## Kaempferol

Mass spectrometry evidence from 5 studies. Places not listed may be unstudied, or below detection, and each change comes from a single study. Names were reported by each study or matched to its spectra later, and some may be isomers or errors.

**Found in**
• urine (Homo sapiens) — 1 study
• small intestine contents (Mus musculus) — 1 study
• flag leaf (Oryza sativa) — 1 study
• cerebral cortex (Rattus norvegicus) — 1 study
• leaf (Sisymbrium officinale) — 1 study